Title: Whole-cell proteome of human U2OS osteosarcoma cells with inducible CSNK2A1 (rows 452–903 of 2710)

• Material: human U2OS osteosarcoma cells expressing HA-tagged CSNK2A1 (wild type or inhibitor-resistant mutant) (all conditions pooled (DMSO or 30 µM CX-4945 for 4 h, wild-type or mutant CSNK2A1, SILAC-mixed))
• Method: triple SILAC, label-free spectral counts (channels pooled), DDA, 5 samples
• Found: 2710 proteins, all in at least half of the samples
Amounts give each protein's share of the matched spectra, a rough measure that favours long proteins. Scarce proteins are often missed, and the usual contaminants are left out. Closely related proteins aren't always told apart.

symbol,protein name,abundance (%)
PSMC4,26S proteasome regulatory subunit 6B,0.055
KPNA5/KPNA6,Importin subunit alpha-6,0.055
PSMD12,26S proteasome non-ATPase regulatory subunit 12,0.055
RPL9,Large ribosomal subunit protein uL6,0.054
BLVRB,Flavin reductase (NADPH),0.054
EIF2S3/EIF2S3B,Eukaryotic translation initiation factor 2 subunit 3,0.054
EHD1,EH domain-containing protein 1,0.054
CUL4B,Cullin-4B,0.054
SNRNP70,U1 small nuclear ribonucleoprotein 70 kDa,0.054
LRRC59,Leucine-rich repeat-containing protein 59,0.054
PSMD3,26S proteasome non-ATPase regulatory subunit 3,0.054
MYPN/PALLD,Myopalladin,0.054
PLAA,Phospholipase A-2-activating protein,0.054
ANXA11,Annexin A11,0.054
RAB1C/RAB1B,Putative Ras-related protein Rab-1C,0.054
TOMM70,Mitochondrial import receptor subunit TOM70,0.053
EPB41L3,Band 4.1-like protein 3,0.053
CKB,Creatine kinase B-type,0.053
FABP5P3/FABP5,Putative fatty acid-binding protein 5-like protein 3,0.053
DDX6,Probable ATP-dependent RNA helicase DDX6,0.053
PSMD6,26S proteasome non-ATPase regulatory subunit 6,0.053
SSRP1,FACT complex subunit SSRP1,0.053
NUP155,Nuclear pore complex protein Nup155,0.053
DBN1,Drebrin,0.053
CSRP1,Cysteine and glycine-rich protein 1,0.053
AP2A1,AP-2 complex subunit alpha-1,0.053
UBAP2L,Ubiquitin-associated protein 2-like,0.053
AK2,"Adenylate kinase 2, mitochondrial",0.052
EIF4B,Eukaryotic translation initiation factor 4B,0.052
PRMT5,Protein arginine N-methyltransferase 5,0.052
PTGES3,Prostaglandin E synthase 3,0.052
AGPS,"Alkyldihydroxyacetonephosphate synthase, peroxisomal",0.052
APMAP,Adipocyte plasma membrane-associated protein,0.052
HNRNPUL1,Heterogeneous nuclear ribonucleoprotein U-like protein 1,0.052
ESD,S-formylglutathione hydrolase,0.052
CKAP5,Cytoskeleton-associated protein 5,0.052
RPL27,Large ribosomal subunit protein eL27,0.052
THRAP3,Thyroid hormone receptor-associated protein 3,0.051
PSMA1,Proteasome subunit alpha type-1,0.051
MAPRE1/MAPRE3,Microtubule-associated protein RP/EB family member 1,0.051
EZR,Ezrin,0.051
PELP1,"Proline-, glutamic acid- and leucine-rich protein 1",0.051
CMPK1,UMP-CMP kinase,0.051
CAVIN1,Caveolae-associated protein 1,0.051
TIPRL,TIP41-like protein,0.051
TXNDC5,Thioredoxin domain-containing protein 5,0.051
ETFA,"Electron transfer flavoprotein subunit alpha, mitochondrial",0.05
DKC1,H/ACA ribonucleoprotein complex subunit DKC1,0.05
TWF2,Twinfilin-2,0.05
NAA15,"N-alpha-acetyltransferase 15, NatA auxiliary subunit",0.05
GNB2,Guanine nucleotide-binding protein G(I)/G(S)/G(T) subunit beta-2,0.05
RPL8,Large ribosomal subunit protein uL2,0.05
IPO4,Importin-4,0.05
STAU1,Double-stranded RNA-binding protein Staufen homolog 1,0.05
CALU,Calumenin,0.049
RPL30,Large ribosomal subunit protein eL30,0.049
NOP56,Nucleolar protein 56,0.049
H1-0,Histone H1.0,0.049
GSTO1,Glutathione S-transferase omega-1,0.049
COPB1,Coatomer subunit beta,0.049
RPL12,Large ribosomal subunit protein uL11,0.049
RPS13,Small ribosomal subunit protein uS15,0.049
GLS,"Glutaminase kidney isoform, mitochondrial",0.049
KIF11,Kinesin-like protein KIF11,0.049
SUB1,Activated RNA polymerase II transcriptional coactivator p15,0.048
DDOST,Dolichyl-diphosphooligosaccharide--protein glycosyltransferase 48 kDa subunit,0.048
FAM98B,Protein FAM98B,0.048
NSUN2,RNA cytosine C(5)-methyltransferase NSUN2,0.048
CPNE3/CPNE6/CPNE9/…,Copine-3,0.048
UPF1,Regulator of nonsense transcripts 1,0.048
PYGL,"Glycogen phosphorylase, liver form",0.048
SEPTIN2,Septin-2,0.048
EIF5B,Eukaryotic translation initiation factor 5B,0.048
EIF2S2,Eukaryotic translation initiation factor 2 subunit 2,0.048
TRO/MAGED2,Trophinin,0.048
STAT3,Signal transducer and activator of transcription 3,0.048
MTREX,Exosome RNA helicase MTR4,0.047
NANS,N-acetylneuraminate-9-phosphate synthase,0.047
HNRNPDL,Heterogeneous nuclear ribonucleoprotein D-like,0.047
ZNF185,Zinc finger protein 185,0.047
ABCF1,ATP-binding cassette sub-family F member 1,0.047
ACO1,Cytoplasmic aconitate hydratase,0.047
AIMP2,Aminoacyl tRNA synthase complex-interacting multifunctional protein 2,0.047
RRP12,RRP12-like protein,0.046
RAB5C,Ras-related protein Rab-5C,0.046
EIF3I,Eukaryotic translation initiation factor 3 subunit I,0.046
EIF3F,Eukaryotic translation initiation factor 3 subunit F,0.046
CALD1,Caldesmon,0.046
EIF4E,Eukaryotic translation initiation factor 4E,0.046
KLC2,Kinesin light chain 2,0.046
SRSF3,Serine/arginine-rich splicing factor 3,0.046
RPS16,Small ribosomal subunit protein uS9,0.046
CDC5L,Cell division cycle 5-like protein,0.046
CS,"Citrate synthase, mitochondrial",0.046
ARCN1,Coatomer subunit delta,0.046
UAP1/UAP1L1,UDP-N-acetylhexosamine pyrophosphorylase,0.046
PSMA4,Proteasome subunit alpha type-4,0.046
SCFD1,Sec1 family domain-containing protein 1,0.046
CPNE1,Copine-1,0.046
IPO9,Importin-9,0.046
ACAT1,"Acetyl-CoA acetyltransferase, mitochondrial",0.045
YWHAH,14-3-3 protein eta,0.045
SSR4,Translocon-associated protein subunit delta,0.045
TUBB3,Tubulin beta-3 chain,0.045
ENO2,Gamma-enolase,0.045
FXR1,RNA-binding protein FXR1,0.045
PSMC1,26S proteasome regulatory subunit 4,0.045
RPL19,Large ribosomal subunit protein eL19,0.045
PXN,Paxillin,0.045
RPL15,Large ribosomal subunit protein eL15,0.045
CTTN,Src substrate cortactin,0.045
RPS2,Small ribosomal subunit protein uS5,0.045
DLAT,"Dihydrolipoyllysine-residue acetyltransferase component of pyruvate dehydrogenase complex, mitochondrial",0.045
ARPC1B,Actin-related protein 2/3 complex subunit 1B,0.045
TALDO1,Transaldolase,0.045
PFKM,"ATP-dependent 6-phosphofructokinase, muscle type",0.045
NPM3,Nucleoplasmin-3,0.045
SMARCC2,SWI/SNF complex subunit SMARCC2,0.045
CTSB,Cathepsin B,0.045
DEK,Protein DEK,0.045
PDHB,"Pyruvate dehydrogenase E1 component subunit beta, mitochondrial",0.045
HSD17B4,Peroxisomal multifunctional enzyme type 2,0.044
AKAP12,A-kinase anchor protein 12,0.044
SDHA,"Succinate dehydrogenase [ubiquinone] flavoprotein subunit, mitochondrial",0.044
DLD,"Dihydrolipoyl dehydrogenase, mitochondrial",0.044
SART1,U4/U6.U5 tri-snRNP-associated protein 1,0.044
CCN1,CCN family member 1,0.044
NUDT21,Cleavage and polyadenylation specificity factor subunit 5,0.043
UMPS,Uridine 5'-monophosphate synthase,0.043
TCOF1,Treacle protein,0.043
PSMA6,Proteasome subunit alpha type-6,0.043
RPL11,Large ribosomal subunit protein uL5,0.043
PSMB5,Proteasome subunit beta type-5,0.043
USP7,Ubiquitin carboxyl-terminal hydrolase 7,0.043
EIF4H,Eukaryotic translation initiation factor 4H,0.043
RPS5,Small ribosomal subunit protein uS7,0.043
RAB14,Ras-related protein Rab-14,0.043
SARS1,"Serine--tRNA ligase, cytoplasmic",0.043
CD44,CD44 antigen,0.043
CTSD,Cathepsin D,0.043
H1-1,Histone H1.1,0.043
RBMXL2/RBMX/RBMXL3/…,"RNA-binding motif protein, X-linked-like-2",0.043
CBR1,Carbonyl reductase [NADPH] 1,0.043
CARS1,"Cysteine--tRNA ligase, cytoplasmic",0.042
ANXA4,Annexin A4,0.042
FARSB,Phenylalanine--tRNA ligase beta subunit,0.042
PSMD5,26S proteasome non-ATPase regulatory subunit 5,0.042
PES1,Pescadillo homolog,0.042
PAK2,Serine/threonine-protein kinase PAK 2,0.042
ANLN,Anillin,0.042
GPD2,"Glycerol-3-phosphate dehydrogenase, mitochondrial",0.042
HNRNPAB,Heterogeneous nuclear ribonucleoprotein A/B,0.042
HAT1,Histone acetyltransferase type B catalytic subunit,0.042
ZYX,Zyxin,0.042
ETF1,Eukaryotic peptide chain release factor subunit 1,0.042
PPP3CC/PPP3CA,Serine/threonine-protein phosphatase 2B catalytic subunit gamma isoform,0.042
CSDE1,Cold shock domain-containing protein E1,0.042
HLA-H/HLA-A/HLA-F,"Putative HLA class I histocompatibility antigen, alpha chain H",0.042
USO1,General vesicular transport factor p115,0.042
RPL17,Large ribosomal subunit protein uL22,0.041
NAT10,RNA cytidine acetyltransferase,0.041
RPLP2,Large ribosomal subunit protein P2,0.041
PDXK,Pyridoxal kinase,0.041
RBM39,RNA-binding protein 39,0.041
SRP68,Signal recognition particle subunit SRP68,0.041
API5,Apoptosis inhibitor 5,0.041
RTN4,Reticulon-4,0.041
DDTL/DDT,D-dopachrome decarboxylase-like protein,0.041
FTSJ3,pre-rRNA 2'-O-ribose RNA methyltransferase FTSJ3,0.04
RPS15,Small ribosomal subunit protein uS19,0.04
ALDH18A1,Delta-1-pyrroline-5-carboxylate synthase,0.04
RFC4,Replication factor C subunit 4,0.04
RDX,Radixin,0.04
SLC25A13,"Electrogenic aspartate/glutamate antiporter SLC25A13, mitochondrial",0.04
LPP,Lipoma-preferred partner,0.04
RAD23B,UV excision repair protein RAD23 homolog B,0.04
RNPEP,Aminopeptidase B,0.04
FERMT2/FERMT1,Fermitin family homolog 2,0.04
OAT,"Ornithine aminotransferase, mitochondrial",0.039
ADK,Adenosine kinase,0.039
DNPEP,Aspartyl aminopeptidase,0.039
OXSR1,Serine/threonine-protein kinase OSR1,0.039
ACOT2/ACOT1,"Acyl-coenzyme A thioesterase 2, mitochondrial",0.039
TXNL1,Thioredoxin-like protein 1,0.039
ATP6V1B1/ATP6V1B2,"V-type proton ATPase subunit B, kidney isoform",0.039
TPM3,Tropomyosin alpha-3 chain,0.039
BLVRA,Biliverdin reductase A,0.039
RAB2A/RAB2B,Ras-related protein Rab-2A,0.039
PNN,Pinin,0.039
TPT1,Translationally-controlled tumor protein,0.038
HSP90AB2P,Putative heat shock protein HSP 90-beta 2,0.038
SRRM2,Serine/arginine repetitive matrix protein 2,0.038
CDC37,Hsp90 co-chaperone Cdc37,0.038
RPL23,Large ribosomal subunit protein uL14,0.038
SMCHD1,Structural maintenance of chromosomes flexible hinge domain-containing protein 1,0.038
PITPNB,Phosphatidylinositol transfer protein beta isoform,0.038
MTHFD1L,"Monofunctional C1-tetrahydrofolate synthase, mitochondrial",0.038
SUGT1,Protein SGT1 homolog,0.038
PDS5A,Sister chromatid cohesion protein PDS5 homolog A,0.038
HEBP1,Heme-binding protein 1,0.038
PYGB,"Glycogen phosphorylase, brain form",0.038
LAP3,Cytosol aminopeptidase,0.038
RPL24,Large ribosomal subunit protein eL24,0.038
BAZ1B,Tyrosine-protein kinase BAZ1B,0.038
SPR,Sepiapterin reductase,0.038
SMC2,Structural maintenance of chromosomes protein 2,0.038
RCC1,Regulator of chromosome condensation,0.038
SNRPF,Small nuclear ribonucleoprotein F,0.037
SEPTIN11,Septin-11,0.037
TARDBP,TAR DNA-binding protein 43,0.037
AHNAK2,Protein AHNAK2,0.037
RBM14,RNA-binding protein 14,0.037
SETSIP/SET,Protein SETSIP,0.037
NCKAP1,Nck-associated protein 1,0.037
ADSL,Adenylosuccinate lyase,0.037
BUB3,Mitotic checkpoint protein BUB3,0.037
UGP2,UTP--glucose-1-phosphate uridylyltransferase,0.037
NUMA1,Nuclear mitotic apparatus protein 1,0.037
ANP32E,Acidic leucine-rich nuclear phosphoprotein 32 family member E,0.037
PRDX4,Peroxiredoxin-4,0.037
RPS19,Small ribosomal subunit protein eS19,0.037
BCAT1,"Branched-chain-amino-acid aminotransferase, cytosolic",0.036
RPL18,Large ribosomal subunit protein eL18,0.036
SERBP1,SERPINE1 mRNA-binding protein 1,0.036
KPNA4,Importin subunit alpha-3,0.036
NSF,Vesicle-fusing ATPase,0.036
MSH2,DNA mismatch repair protein Msh2,0.036
ACSL3,Fatty acid CoA ligase Acsl3,0.036
SEC23A,Protein transport protein Sec23A,0.036
RPL13A/RPL13AP3,Large ribosomal subunit protein uL13,0.036
SOD1,Superoxide dismutase [Cu-Zn],0.036
ADH5,Alcohol dehydrogenase class-3,0.036
CAMK2G,Calcium/calmodulin-dependent protein kinase type II subunit gamma,0.036
NACA/NACA4P,"Nascent polypeptide-associated complex subunit alpha, muscle-specific form",0.036
HPRT1,Hypoxanthine-guanine phosphoribosyltransferase,0.036
RPS11,Small ribosomal subunit protein uS17,0.036
DCTN2,Dynactin subunit 2,0.036
GFUS,GDP-L-fucose synthase,0.036
CORO6/CORO1C,Coronin-6,0.036
LIMA1,LIM domain and actin-binding protein 1,0.036
PCMT1,Protein-L-isoaspartate(D-aspartate) O-methyltransferase,0.036
TRIP10,Cdc42-interacting protein 4,0.036
GRHPR,Glyoxylate reductase/hydroxypyruvate reductase,0.035
SNRPD1,Small nuclear ribonucleoprotein Sm D1,0.035
MTCH2,Mitochondrial carrier homolog 2,0.035
ME2,"NAD-dependent malic enzyme, mitochondrial",0.035
GDI1,Rab GDP dissociation inhibitor alpha,0.035
APOBEC3A/APOBEC3B,DNA dC->dU-editing enzyme APOBEC-3A,0.035
RPL14,Large ribosomal subunit protein eL14,0.035
TOP1/TOP1MT,DNA topoisomerase 1,0.035
NSFL1C,NSFL1 cofactor p47,0.035
CRKL,Crk-like protein,0.035
EWSR1,RNA-binding protein EWS,0.035
JPT1,Jupiter microtubule associated homolog 1,0.035
GLO1,Lactoylglutathione lyase,0.035
NPC2,NPC intracellular cholesterol transporter 2,0.035
EIF2B3,Translation initiation factor eIF2B subunit gamma,0.035
DBNL,Drebrin-like protein,0.035
NDRG3,Protein NDRG3,0.035
NIFK,MKI67 FHA domain-interacting nucleolar phosphoprotein,0.035
NFKB2,Nuclear factor NF-kappa-B p100 subunit,0.034
DDX46,Probable ATP-dependent RNA helicase DDX46,0.034
FADS2,Acyl-CoA 6-desaturase,0.034
LASP1,LIM and SH3 domain protein 1,0.034
TIGAR,"Fructose-2,6-bisphosphatase TIGAR",0.034
IMMT,MICOS complex subunit MIC60,0.034
U2AF1/U2AF1L4,Splicing factor U2AF 35 kDa subunit,0.034
ALYREF,THO complex subunit 4,0.034
PYCR1,"Pyrroline-5-carboxylate reductase 1, mitochondrial",0.034
DPP3,Dipeptidyl peptidase 3,0.034
PTPN1,Tyrosine-protein phosphatase non-receptor type 1,0.034
GLRX3,Glutaredoxin-3,0.034
RPS15A,Small ribosomal subunit protein uS8,0.034
HNRNPH2,Heterogeneous nuclear ribonucleoprotein H2,0.034
HACD3,Very-long-chain (3R)-3-hydroxyacyl-CoA dehydratase 3,0.033
DDX27,Probable ATP-dependent RNA helicase DDX27,0.033
RRM2B,Ribonucleoside-diphosphate reductase subunit M2 B,0.033
SF3A3,Splicing factor 3A subunit 3,0.033
UBQLN2,Ubiquilin-2,0.033
RAP1BL/RAP1B,Ras-related protein Rap-1b-like protein,0.033
LMNB2,Lamin-B2,0.033
FHOD1,FH1/FH2 domain-containing protein 1,0.033
UBE2V1,Ubiquitin-conjugating enzyme E2 variant 1,0.033
SNRPA1,U2 small nuclear ribonucleoprotein A',0.033
ATP6V1A,V-type proton ATPase catalytic subunit A,0.033
LIG1,DNA ligase 1,0.033
ATXN10,Ataxin-10,0.033
RPS17,Small ribosomal subunit protein eS17,0.033
MYO1B,Unconventional myosin-Ib,0.033
AKR1B15/AKR1B1,Aldo-keto reductase family 1 member B15,0.033
PRPF6,Pre-mRNA-processing factor 6,0.033
AIMP1,Aminoacyl tRNA synthase complex-interacting multifunctional protein 1,0.033
HDLBP,Vigilin,0.033
HSPBP1,Hsp70-binding protein 1,0.033
PPP2R2A/PPP2R2B/PPP2R2D,Serine/threonine-protein phosphatase 2A 55 kDa regulatory subunit B alpha isoform,0.033
CPOX,"Oxygen-dependent coproporphyrinogen-III oxidase, mitochondrial",0.033
ANXA7,Annexin A7,0.032
RPL27A,Large ribosomal subunit protein uL15,0.032
RPL22,Large ribosomal subunit protein eL22,0.032
ACTL6A,Actin-like protein 6A,0.032
FHL2,Four and a half LIM domains protein 2,0.032
GNPNAT1,Glucosamine 6-phosphate N-acetyltransferase,0.032
HMGB2,High mobility group protein B2,0.032
LARP1B/LARP1,La-related protein 1B,0.032
SRP54,Signal recognition particle subunit SRP54,0.032
SMC3,Structural maintenance of chromosomes protein 3,0.032
MT2A/MT1G/MT1X/…,Metallothionein-2,0.032
TRA2B,Transformer-2 protein homolog beta,0.032
SFXN3,Sideroflexin-3,0.032
ELAVL1,ELAV-like protein 1,0.032
APEH,Acylamino-acid-releasing enzyme,0.032
NMT1,Glycylpeptide N-tetradecanoyltransferase 1,0.032
PABPC4,Polyadenylate-binding protein 4,0.032
SLC25A24,Mitochondrial adenyl nucleotide antiporter SLC25A24,0.032
UBE2K,Ubiquitin-conjugating enzyme E2 K,0.032
UROD,Uroporphyrinogen decarboxylase,0.032
LUC7L2,Putative RNA-binding protein Luc7-like 2,0.032
SRP14,Signal recognition particle 14 kDa protein,0.031
SNRPA,U1 small nuclear ribonucleoprotein A,0.031
FKBP3,Peptidyl-prolyl cis-trans isomerase FKBP3,0.031
APRT,Adenine phosphoribosyltransferase,0.031
ADAR,Double-stranded RNA-specific adenosine deaminase,0.031
ARFGAP1,ADP-ribosylation factor GTPase-activating protein 1,0.031
BAIAP2,BAR/IMD domain-containing adapter protein 2,0.031
CYB5B,Cytochrome b5 type B,0.031
RPS6,Small ribosomal subunit protein eS6,0.031
PPP2R1B,Serine/threonine-protein phosphatase 2A 65 kDa regulatory subunit A beta isoform,0.031
MOGS,Mannosyl-oligosaccharide glucosidase,0.031
GPS1,COP9 signalosome complex subunit 1,0.031
SMC1A,Structural maintenance of chromosomes protein 1A,0.031
ACTR2,Actin-related protein 2,0.031
MLEC,Malectin,0.031
SON,Protein SON,0.031
SORD,Sorbitol dehydrogenase,0.031
DNAJA1,DnaJ homolog subfamily A member 1,0.031
WBP11,WW domain-binding protein 11,0.031
SFXN1,Sideroflexin-1,0.031
EIF5,Eukaryotic translation initiation factor 5,0.031
CDK2/CDK3,Cyclin-dependent kinase 2,0.031
NME1,Nucleoside diphosphate kinase A,0.031
PFN2,Profilin-2,0.031
HADH,"Hydroxyacyl-coenzyme A dehydrogenase, mitochondrial",0.031
VDAC3,Non-selective voltage-gated ion channel VDAC3,0.031
ACIN1,Apoptotic chromatin condensation inducer in the nucleus,0.031
RPL13,Large ribosomal subunit protein eL13,0.031
AP2M1,AP-2 complex subunit mu,0.031
PSIP1,PC4 and SFRS1-interacting protein,0.031
CTNNB1,Catenin beta-1,0.031
DYNC1LI1,Cytoplasmic dynein 1 light intermediate chain 1,0.03
IDH3B,"Isocitrate dehydrogenase [NAD] subunit beta, mitochondrial",0.03
GSN,Gelsolin,0.03
BMS1,Ribosome biogenesis protein BMS1 homolog,0.03
TSN,Translin,0.03
LCK/FYN/YES1,Tyrosine-protein kinase Lck,0.03
MGST3,"Glutathione S-transferase 3, mitochondrial",0.03
PPME1,Protein phosphatase methylesterase 1,0.03
NT5C2,Cytosolic purine 5'-nucleotidase,0.03
RTRAF,"RNA transcription, translation and transport factor protein",0.03
MIF,Macrophage migration inhibitory factor,0.03
SCRN1,Secernin-1,0.03
ILK,Scaffold protein ILK,0.03
DRG1,Developmentally-regulated GTP-binding protein 1,0.03
PSMA2,Proteasome subunit alpha type-2,0.03
PLCD1,"1-phosphatidylinositol 4,5-bisphosphate phosphodiesterase delta-1",0.03
MOV10,Helicase MOV-10,0.03
SSBP1,"Single-stranded DNA-binding protein, mitochondrial",0.03
HEATR1,HEAT repeat-containing protein 1,0.03
CRYZ,Quinone oxidoreductase,0.03
CCDC47,PAT complex subunit CCDC47,0.029
RPS10/RPS10P5,Small ribosomal subunit protein eS10,0.029
PSMA3,Proteasome subunit alpha type-3,0.029
RAB11A/RAB11B,Ras-related protein Rab-11A,0.029
RPL31,Large ribosomal subunit protein eL31,0.029
PSMD4,26S proteasome non-ATPase regulatory subunit 4,0.029
TWF1,Twinfilin-1,0.029
RAC2/RAC3/RAC1,Ras-related C3 botulinum toxin substrate 2,0.029
AP1G1,AP-1 complex subunit gamma-1,0.029
FBL,rRNA 2'-O-methyltransferase fibrillarin,0.029
MPST,3-mercaptopyruvate sulfurtransferase,0.029
WDR43,WD repeat-containing protein 43,0.029
PMPCA,Mitochondrial-processing peptidase subunit alpha,0.029
FTO,Alpha-ketoglutarate-dependent dioxygenase FTO,0.029
SRSF6,Serine/arginine-rich splicing factor 6,0.029
ELOC,Elongin-C,0.029
RBM25,RNA-binding protein 25,0.029
PAFAH1B3,Platelet-activating factor acetylhydrolase IB subunit alpha1,0.029
ST13/ST13P4/ST13P5,Hsc70-interacting protein,0.029
TBL3,Transducin beta-like protein 3,0.028
CPSF6,Cleavage and polyadenylation specificity factor subunit 6,0.028
NUP205,Nuclear pore complex protein Nup205,0.028
ALDH2,"Aldehyde dehydrogenase, mitochondrial",0.028
PDCD11,Protein RRP5 homolog,0.028
MCAM,Cell surface glycoprotein MUC18,0.028
SURF4,Surfeit locus protein 4,0.028
TXN,Thioredoxin,0.028
SEPHS1,"Selenide, water dikinase 1",0.028
SRRT,Serrate RNA effector molecule homolog,0.028
ALCAM,CD166 antigen,0.028
NOL6,Nucleolar protein 6,0.028
SEC31A,Protein transport protein Sec31A,0.028
ZFR,Zinc finger RNA-binding protein,0.028
LETM1,Mitochondrial proton/calcium exchanger protein,0.028
TOM1,Target of Myb1 membrane trafficking protein,0.028
HNRNPUL2,Heterogeneous nuclear ribonucleoprotein U-like protein 2,0.028
CD2AP,CD2-associated protein,0.028
MBOAT7,Membrane-bound acylglycerophosphatidylinositol O-acyltransferase MBOAT7,0.028
MTA2,Metastasis-associated protein MTA2,0.028
DNAJB1,DnaJ homolog subfamily B member 1,0.028
BRAT1,Integrator complex assembly factor BRAT1,0.028
DAGLB,Diacylglycerol lipase-beta,0.028
HNRNPA0,Heterogeneous nuclear ribonucleoprotein A0,0.028
FARSA,Phenylalanine--tRNA ligase alpha subunit,0.028
PTPN11,Tyrosine-protein phosphatase non-receptor type 11,0.027
RAB10,Ras-related protein Rab-10,0.027
DLST,"Dihydrolipoyllysine-residue succinyltransferase component of 2-oxoglutarate dehydrogenase complex, mitochondrial",0.027
ETFB,Electron transfer flavoprotein subunit beta,0.027
PPP2R5D,Serine/threonine-protein phosphatase 2A 56 kDa regulatory subunit delta isoform,0.027
NLN,"Neurolysin, mitochondrial",0.027
TOMM40,Mitochondrial import receptor subunit TOM40 homolog,0.027
FUBP3,Far upstream element-binding protein 3,0.027
MAPK1,Mitogen-activated protein kinase 1,0.027
EIF3K,Eukaryotic translation initiation factor 3 subunit K,0.027
SAFB,Scaffold attachment factor B1,0.027
YARS2,"Tyrosine--tRNA ligase, mitochondrial",0.027
PSMB2,Proteasome subunit beta type-2,0.027
PTRH2,"Peptidyl-tRNA hydrolase 2, mitochondrial",0.027
ATAD3C/ATAD3B/ATAD3A,ATPase family AAA domain-containing protein 3C,0.027
PSMB3,Proteasome subunit beta type-3,0.027
VAPA,Vesicle-associated membrane protein-associated protein A,0.027
CD59,CD59 glycoprotein,0.027
BZW1,eIF5-mimic protein 2,0.027
RRAS2,Ras-related protein R-Ras2,0.027
DYNC1I2,Cytoplasmic dynein 1 intermediate chain 2,0.027
FHL1,Four and a half LIM domains protein 1,0.027
RBM8A,RNA-binding protein 8A,0.027
NUP214,Nuclear pore complex protein Nup214,0.027
AK1/AK5,Adenylate kinase isoenzyme 1,0.027
RALY,RNA-binding protein Raly,0.027
ILVBL,2-hydroxyacyl-CoA lyase 2,0.027
GAA,Lysosomal alpha-glucosidase,0.026
UBE2N/UBE2NL,Ubiquitin-conjugating enzyme E2 N,0.026
CNBP,CCHC-type zinc finger nucleic acid binding protein,0.026
IARS2,"Isoleucine--tRNA ligase, mitochondrial",0.026
HCFC1,Host cell factor 1,0.026
RPL32,Large ribosomal subunit protein eL32,0.026
SEC22B,Vesicle-trafficking protein SEC22b,0.026
RBM10,RNA-binding protein 10,0.026
TRIM25,E3 ubiquitin/ISG15 ligase TRIM25,0.026
ECPAS,Proteasome adapter and scaffold protein ECM29,0.026
SEPTIN10,Septin-10,0.026
WDR12,Ribosome biogenesis protein WDR12,0.026
PDHA1/PDHA2,"Pyruvate dehydrogenase E1 component subunit alpha, somatic form, mitochondrial",0.026